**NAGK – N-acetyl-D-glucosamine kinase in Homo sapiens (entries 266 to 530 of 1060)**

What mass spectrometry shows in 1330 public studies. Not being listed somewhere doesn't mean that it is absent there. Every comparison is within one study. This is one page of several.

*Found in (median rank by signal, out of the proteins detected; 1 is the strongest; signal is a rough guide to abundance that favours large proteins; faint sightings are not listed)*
- entorhinal cortex	rank 1100 of 4800 (1 study)
- Tig120 fibroblasts	rank 900 of 3500 (1 study)
- midbrain organoids	rank 1000 of 4400 (2 studies, 590 to 1400)
- pancreatic stroma	rank 690 of 2000 (1 study)
- PC-3 cells	rank 1200 of 5800 (10 studies, middle half 910 to 1500)
- DKFZ-BT40 cells	rank 1200 of 5600 (1 study)
- substantia nigra	rank 870 of 3200 (4 studies, 600 to 1200)
- HMEC-1 cells	rank 890 of 3300 (1 study)
- metastatic pancreatic ductal adenocarcinoma tumor	rank 1300 of 7000 (1 study)
- NCI-H1975 cells	rank 860 of 3000 (1 study)
- surgical drain fluid	rank 640 of 1700 (1 study)
- Hs 578T cells	rank 1200 of 5600 (2 studies, 550 to 1800)
- glioblastoma tumor	rank 870 of 3100 (1 study)
- prostate tumor orthograft (Homo sapiens with Mus musculus)	rank 850 of 3000 (1 study)
- craniopharyngioma	rank 940 of 3600 (1 study)
- HCCLM3 cells	rank 1200 of 5800 (1 study)
- naive pluripotent stem cells	rank 1000 of 4300 (1 study)
- CD4+ CAR-T cells	rank 1100 of 5100 (1 study)
- adrenal gland	rank 1200 of 6300 (3 studies, 410 to 1600)
- cytotrophoblast progenitor cells	rank 850 of 2900 (1 study)
- BEAS-2B cells	rank 1100 of 5100 (2 studies, 580 to 1700)
- amygdala	rank 650 of 1700 (1 study)
- wound fluid	rank 430 of 750 (1 study)
- glioma stem cells	rank 1300 of 7000 (3 studies, 890 to 2100)
- left ventricle	rank 1100 of 5000 (5 studies, 840 to 1200)
- BT-20 cells	rank 1200 of 6000 (2 studies, 530 to 1900)
- frontal cortex	rank 960 of 3700 (5 studies, 870 to 1500)
- valve interstitial cells	rank 1400 of 7600 (1 study)
- lung alveoli	rank 660 of 1700 (1 study)
- induced regulatory T cells	rank 940 of 3500 (1 study)
- occipital artery	rank 1000 of 4200 (1 study)
- SD-1 cells	rank 1200 of 5700 (1 study)
- OMM2.5 cells	rank 930 of 3400 (1 study)
- cortical plate	rank 820 of 2600 (1 study)
- lymph node perfusate	rank 620 of 1500 (1 study)
- fibroblasts	rank 1200 of 5700 (6 studies, 440 to 2100)
- bronchoalveolar lavage fluid	rank 700 of 1900 (4 studies, 460 to 1100)
- U2OS cells	rank 1200 of 5200 (18 studies, middle half 1100 to 1300)
- abdominal aorta	rank 400 of 600 (1 study)
- astrocytes	rank 1000 of 4000 (3 studies, 680 to 1700)
- lymphoma cell lines	rank 1600 of 9100 (1 study)
- fibroblasts (Homo sapiens with human cytomegalovirus)	rank 1300 of 6600 (1 study)
- arterial media	rank 420 of 670 (1 study)
- NCI-H1650 cells	rank 950 of 3300 (1 study)
- differentiated neural progenitor cells	rank 1300 of 5900 (1 study)
- MKL-1 cells (Homo sapiens with Merkel cell polyomavirus)	rank 1000 of 3900 (1 study)
- low-grade serous ovarian cancer cells	rank 970 of 3400 (1 study)
- NT2-D1 cells	rank 1200 of 4800 (1 study)
- mural thrombus	rank 700 of 1700 (1 study)
- anterior lens capsule	rank 1200 of 5500 (1 study)
- ERα-CALUX cells	rank 1100 of 4700 (1 study)
- paraganglioma	rank 980 of 3500 (1 study)
- high-grade glioma	rank 980 of 3500 (2 studies, 880 to 1100)
- adipose-derived stem cells	rank 930 of 3100 (1 study)
- iPSC-derived myoblasts	rank 1300 of 5700 (1 study)
- pancreatic islets	rank 1200 of 4700 (3 studies, 810 to 1200)
- frontal lobe	rank 920 of 3000 (1 study)
- interventricular septum	rank 1200 of 5400 (1 study)
- liver	rank 1200 of 4700 (21 studies, middle half 990 to 1300)
- colorectal tumor	rank 1100 of 4000 (5 studies, 870 to 1300)
- pancreatic tumor epithelium	rank 960 of 3200 (1 study)
- dentate gyrus	rank 1200 of 4900 (1 study)
- vertebra bone marrow	rank 1300 of 5400 (1 study)
- H1299 cells	rank 1500 of 7300 (3 studies, 980 to 2700)
- peripheral blood leukocytes	rank 1100 of 4100 (1 study)
- regulatory T cells	rank 950 of 3100 (1 study)
- iPSC-derived cardiomyocytes	rank 1300 of 6000 (7 studies, 630 to 3200)
- transplanted colon organoids	rank 1200 of 4700 (1 study)
- appendix	rank 770 of 2000 (1 study)
- MCF-7 cells	rank 1200 of 4600 (33 studies, middle half 880 to 1800)
- germinal vesicle oocytes	rank 1300 of 6000 (1 study)
- umbilical vein endothelial cells	rank 1100 of 4100 (6 studies, 520 to 1700)
- urothelial tumoroids	rank 1100 of 3800 (1 study)
- mammary xenograft tumor (Homo sapiens with Mus musculus)	rank 1600 of 8100 (1 study)
- RMG-1 cells	rank 870 of 2500 (1 study)
- PeTa cells	rank 1000 of 3700 (1 study)
- leukocytes	rank 520 of 880 (1 study)
- myocardium	rank 930 of 2800 (1 study)
- heart left ventricle	rank 1100 of 4300 (4 studies, 940 to 2100)
- pancreatic β-like cell spheroids	rank 850 of 2400 (1 study)
- left atrium	rank 1300 of 5300 (1 study)
- temporal cortex	rank 1200 of 4800 (2 studies, 1000 to 1400)
- PNT1A cells	rank 1300 of 5300 (1 study)
- Purkinje cells	rank 1000 of 3400 (1 study)
- Panc-1 cells	rank 1400 of 6600 (5 studies, 1100 to 2700)
- SK-OV-3 cells	rank 1200 of 4400 (4 studies, 950 to 2100)
- lung	rank 1000 of 3200 (10 studies, middle half 730 to 1200)
- patient-derived tumoroids	rank 1400 of 6600 (1 study)
- colon mucosa	rank 1100 of 3700 (4 studies, 650 to 1200)
- skin dermal-epidermal junction	rank 540 of 920 (1 study)
- mammary epithelial and breast cancer cell lines	rank 1200 of 4300 (1 study)
- cerebral organoids	rank 1400 of 5700 (8 studies, middle half 1200 to 1500)
- DU145 cells	rank 1400 of 6200 (2 studies, 1200 to 1600)
- kidney	rank 1000 of 3200 (7 studies, 460 to 1700)
- SNU-423 cells	rank 1500 of 6600 (1 study)
- MNT-1 cells	rank 1400 of 5800 (2 studies, 850 to 1900)
- U-87 MG cells	rank 1300 of 5200 (4 studies, 760 to 1700)
- visceral adipose tissue	rank 860 of 2300 (3 studies, 600 to 970)
- peripheral blood leukemia cells	rank 1400 of 5600 (3 studies, 750 to 1500)
- 3D bone model	rank 1000 of 3300 (1 study)
- SNU-475 cells	rank 580 of 1000 (1 study)
- ovarian carcinoma	rank 1200 of 4400 (1 study)
- ARPE-19 cells	rank 1500 of 6600 (2 studies, 1100 to 1800)
- HPAC cells	rank 1200 of 4300 (2 studies, 1000 to 1400)
- MelJuSo cells	rank 1500 of 6700 (1 study)
- Ewing sarcoma cells	rank 1600 of 7300 (1 study)
- pluripotent stem cell-derived neurons	rank 1200 of 4100 (1 study)
- BJ fibroblasts	rank 920 of 2500 (1 study)
- conventional CD4+ T cells	rank 1000 of 3000 (1 study)
- endometrial stromal cells	rank 660 of 1300 (1 study)
- heart	rank 1100 of 3500 (4 studies, 300 to 1500)
- menstrual blood-derived mesenchymal stem cells	rank 660 of 1300 (1 study)
- prostate	rank 940 of 2500 (3 studies, 660 to 960)
- hepatocyte-like cells	rank 1100 of 3300 (1 study)
- NIH:OVCAR-3 cells	rank 1300 of 4900 (1 study)
- NCI-H929 cells	rank 1700 of 8500 (1 study)
- LS180 cells	rank 2000 of 11000 (1 study)
- AML cells	rank 1400 of 6000 (3 studies, 920 to 3500)
- HUVEC-CS cells	rank 1400 of 5900 (1 study)
- decidua	rank 820 of 1900 (1 study)
- tubulointerstitium	rank 680 of 1300 (1 study)
- SU.86.86 cells	rank 1700 of 7900 (1 study)
- right atrium	rank 1400 of 5200 (2 studies, 1300 to 1500)
- sural nerve	rank 580 of 920 (1 study)
- brown adipocytes	rank 1100 of 3100 (1 study)
- primary hepatocytes	rank 1400 of 5400 (2 studies, 1300 to 1500)
- CD34+ bone marrow cells	rank 1200 of 4100 (1 study)
- melanoma tumor	rank 1000 of 2700 (1 study)
- myotubes	rank 970 of 2500 (3 studies, 940 to 1500)
- ileum	rank 1200 of 3500 (1 study)
- premotor cortex	rank 1200 of 3700 (1 study)
- ChiPS4 cells	rank 1200 of 3900 (1 study)
- SW480 cells	rank 1600 of 6700 (8 studies, middle half 1200 to 2200)
- A549 cells	rank 1500 of 6200 (27 studies, middle half 1200 to 2000)
- subcutaneous adipose tissue	rank 1100 of 3100 (4 studies, 630 to 1400)
- olfactory mucosa	rank 1100 of 3300 (1 study)
- NB1 cells	rank 1800 of 8300 (2 studies, 1200 to 2300)
- A549 cells (Homo sapiens with Influenza B virus)	rank 1400 of 5300 (1 study)
- HFFF-TERT fibroblasts (Homo sapiens with human cytomegalovirus)	rank 1500 of 5800 (1 study)
- triple-negative breast cancer cells	rank 940 of 2300 (1 study)
- dermal microvascular endothelial cells	rank 1600 of 6700 (2 studies, 1200 to 2000)
- RPE1 cells	rank 1300 of 4600 (3 studies, 900 to 1400)
- Calu-3 cells (Homo sapiens with Severe acute respiratory syndrome coronavirus 2)	rank 1700 of 7400 (4 studies, 1600 to 2300)
- gingival crevicular fluid	rank 590 of 880 (1 study)
- ECRF24 cells	rank 1100 of 3300 (1 study)
- type 2 skeletal muscle fibers	rank 860 of 1900 (1 study)
- skull	rank 1300 of 4200 (2 studies, 940 to 1600)
- A549 cells (Homo sapiens with Influenza A virus)	rank 1700 of 7100 (4 studies, 1300 to 4000)
- glioblastoma cells	rank 1200 of 3600 (7 studies, 240 to 1600)
- RD cells	rank 1800 of 7700 (2 studies, 1100 to 2400)
- oral squamous cell carcinoma tissue	rank 820 of 1700 (1 study)
- cerebellar cortex	rank 680 of 1100 (2 studies, 350 to 1000)
- cerebral cortex	rank 1400 of 4600 (6 studies, 400 to 1900)
- retina	rank 1300 of 4100 (2 studies, 1100 to 1400)
- SW1990 cells	rank 1700 of 7000 (1 study)
- SNU-387 cells	rank 1600 of 6300 (2 studies, 920 to 2300)
- AMO-1 cells	rank 1500 of 5300 (1 study)
- hTERT-BJ-5ta fibroblasts	rank 970 of 2300 (1 study)
- tumor	rank 1600 of 6200 (1 study)
- ventricular zone	rank 1000 of 2600 (1 study)
- intervertebral disc	rank 760 of 1400 (1 study)
- CD4+ T cells	rank 1800 of 7700 (3 studies, 740 to 3800)
- iPSC-derived retinal pigment epithelium	rank 1800 of 7600 (1 study)
- white matter	rank 1100 of 3100 (4 studies, 940 to 2900)
- HPNE cells	rank 1400 of 4900 (1 study)
- HFFF-TERT fibroblasts (Homo sapiens with Human betaherpesvirus 5)	rank 1700 of 7000 (2 studies, 1300 to 2100)
- THP-1 cells (Homo sapiens with Mycobacterium marinum)	rank 1100 of 3100 (1 study)
- A673 cells	rank 1600 of 5900 (2 studies, 1400 to 1800)
- HMy2.C1R cells	rank 1800 of 7700 (1 study)
- neural progenitor cells	rank 1700 of 6500 (4 studies, 1000 to 2300)
- 451Lu cells	rank 1300 of 4000 (1 study)
- adrenal medulla	rank 1000 of 2400 (1 study)
- skeletal muscle fibers	rank 960 of 2200 (5 studies, 880 to 1200)
- left ventricle myocardium	rank 1100 of 2700 (2 studies, 960 to 1200)
- peripheral blood AML blasts	rank 1500 of 5500 (1 study)
- cardiac organoids	rank 1500 of 5200 (2 studies, 1400 to 1600)
- duodenum	rank 800 of 1500 (1 study)
- neurons	rank 1600 of 5800 (1 study)
- femoral artery	rank 1300 of 3600 (1 study)
- pancreatic cancer cell lines	rank 1200 of 3500 (1 study)
- cardiac microtissue	rank 1200 of 3300 (1 study)
- prefrontal cortex	rank 1500 of 5100 (2 studies, 600 to 2400)
- iPSC-derived neural cells	rank 1900 of 8300 (1 study)
- T47D cells	rank 1500 of 4800 (7 studies, 690 to 2400)
- THP-1 macrophages	rank 1500 of 4800 (8 studies, middle half 1300 to 2000)
- pericytes	rank 1700 of 6500 (1 study)
- oocytes	rank 940 of 1900 (1 study)
- HFFF2 cells (Homo sapiens with Human betaherpesvirus 5)	rank 1800 of 6800 (1 study)
- seminal vesicle	rank 920 of 1800 (1 study)
- HFFF-TERT fibroblasts	rank 1800 of 6900 (2 studies, 1400 to 2200)
- thyroid	rank 940 of 1900 (2 studies, 680 to 1200)
- CD3+ T cells	rank 1200 of 3100 (1 study)
- HaCaT cells	rank 1600 of 5300 (6 studies, 1200 to 3400)
- double-positive cells	rank 1600 of 5800 (1 study)
- HFFF-TERT fibroblasts (Homo sapiens with Vaccinia virus)	rank 1800 of 6900 (2 studies, 1600 to 2100)
- ovary	rank 1300 of 3600 (2 studies, 980 to 1600)
- kidney tubulointerstitium	rank 1800 of 6800 (1 study)
- Jurkat cells	rank 1700 of 5900 (16 studies, middle half 1600 to 1900)
- nasal mucosa	rank 1400 of 4000 (1 study)
- OVCAR-3 cells	rank 2000 of 8700 (2 studies, 1300 to 2800)
- jejunal mucosa	rank 1800 of 6400 (1 study)
- GSC456 glioblastoma stem cells	rank 1800 of 7000 (1 study)
- SCC61 cells	rank 1300 of 3300 (1 study)
- HCC1937 cells	rank 1400 of 4100 (1 study)
- type 1 skeletal muscle fibers	rank 960 of 1900 (1 study)
- hippocampus	rank 1400 of 4100 (4 studies, 1100 to 1700)
- OE19 cells	rank 1300 of 3200 (1 study)
- OECM-1 cells	rank 1800 of 6700 (1 study)
- HGEK-16 gingival keratinocytes (Homo sapiens with Aggregatibacter aphrophilus)	rank 1300 of 3300 (1 study)
- RCC4 cells	rank 1800 of 6300 (1 study)
- colon organoids	rank 1600 of 5400 (2 studies, 1600 to 1700)
- granulosa cells	rank 1400 of 4000 (4 studies, 1100 to 2000)
- CD8+ T cells	rank 1100 of 2400 (4 studies, 920 to 1200)
- MDA-MB-468 cells	rank 1700 of 5600 (5 studies, 820 to 2200)
- U251 cells	rank 1700 of 5400 (3 studies, 1600 to 1800)
- soleus muscle	rank 1500 of 4700 (2 studies, 910 to 2200)
- JHOC-5 cells	rank 1900 of 6900 (2 studies, 1500 to 2200)
- iPSC-derived podocytes	rank 1300 of 3400 (1 study)
- SK-MEL-239 cells	rank 1500 of 4700 (1 study)
- trophectoderm stem cells	rank 1200 of 3000 (1 study)
- KM12C cells	rank 1900 of 6800 (1 study)
- platelets	rank 1300 of 3500 (5 studies, 750 to 2000)
- lymph node	rank 1000 of 2000 (1 study)
- DAOY cells	rank 1800 of 5900 (2 studies, 1100 to 2400)
- 2102Ep cells	rank 1300 of 3200 (1 study)
- kidney cortex	rank 1300 of 3100 (3 studies, 170 to 1400)
- 22Rv1 cells	rank 1800 of 6000 (5 studies, 1300 to 2600)
- N/TERT keratinocytes	rank 1600 of 4700 (1 study)
- DLD-1 cells	rank 1500 of 4200 (8 studies, middle half 1300 to 1700)
- blood	rank 1300 of 3400 (1 study)
- reticulocytes	rank 780 of 1200 (1 study)
- WM239A cells	rank 2000 of 7200 (1 study)
- iris	rank 1200 of 2800 (1 study)
- right ventricle myocardium	rank 1200 of 2600 (1 study)
- SKOV3-IP1 cells	rank 1800 of 6300 (1 study)
- HGEK-16 gingival keratinocytes	rank 1300 of 3100 (1 study)
- NB4 cells	rank 1600 of 4900 (2 studies, 470 to 2800)
- Huh7 cells	rank 2000 of 7400 (9 studies, middle half 1200 to 2600)
- PSN1 cells	rank 2200 of 8900 (1 study)
- LM3 cells	rank 1700 of 5300 (1 study)
- MEL202 R625G-DEG cells	rank 2100 of 7900 (1 study)
- EGI-1 cells	rank 1800 of 5800 (1 study)
- HCT-15 cells	rank 1700 of 5400 (1 study)
- H4 cells	rank 1700 of 5100 (1 study)
- middle temporal gyrus	rank 1300 of 3200 (1 study)
- JSQ-3 cells	rank 1300 of 3300 (1 study)
- thrombus	rank 980 of 1800 (2 studies, 620 to 1400)
- 1BR3-hTERT cells	rank 2000 of 7400 (1 study)
- T-ALL cells	rank 2000 of 7500 (1 study)
- QBI-293 cells	rank 2000 of 7000 (1 study)
- HGEK-16 gingival keratinocytes (Homo sapiens with Aggregatibacter aphrophilus with Aggregatibacter actinomycetemcomitans)	rank 1400 of 3300 (1 study)
- HFFF2 cells	rank 1900 of 6700 (1 study)
- HGEK-16 gingival keratinocytes (Homo sapiens with Aggregatibacter actinomycetemcomitans)	rank 1400 of 3300 (1 study)
- NCI-H2030 cells	rank 1800 of 5600 (2 studies, 1300 to 2200)
- MOLT-4 cells	rank 1800 of 5600 (2 studies, 1700 to 1800)
- HEK293 Flp-In cells	rank 2200 of 8400 (1 study)
- metastatic tumor	rank 1100 of 2100 (1 study)
- tumor-associated macrophages	rank 1600 of 4700 (2 studies, 270 to 3000)
- CaOV3 cells	rank 1700 of 5000 (1 study)
- AsPC-1 cells	rank 1500 of 4000 (3 studies, 1400 to 1800)
- meninges	rank 1300 of 2800 (2 studies, 860 to 1700)
- Patu-T cells	rank 1300 of 2800 (1 study)
- A549 cells (Homo sapiens with Severe acute respiratory syndrome coronavirus 2)	rank 1500 of 4100 (4 studies, 1300 to 1800)
- iPSC-derived neuronal cells	rank 2100 of 7600 (1 study)
- OCI-AML5 cells	rank 1900 of 5900 (1 study)